== PF3D7_0417500.1 (Memo-like protein) in Plasmodium falciparum ==

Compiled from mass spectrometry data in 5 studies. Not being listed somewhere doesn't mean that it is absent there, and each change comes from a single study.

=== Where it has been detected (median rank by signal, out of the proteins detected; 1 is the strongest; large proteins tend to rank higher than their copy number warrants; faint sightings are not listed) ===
• stage V gametocytes: #350 of 2300 (1 study)
• cultured cells: #950 of 3800 (2 studies, 600 to 1300)
• asexual blood stage (Plasmodium falciparum with Homo sapiens): #1300 of 5900 (1 study)
• gametocytes: #2800 of 4300 (1 study)

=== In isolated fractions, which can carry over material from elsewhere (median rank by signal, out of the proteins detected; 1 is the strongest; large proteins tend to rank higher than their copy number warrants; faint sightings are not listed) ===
• gametocytes, 45-60% sucrose fraction: #480 of 1700 (1 study)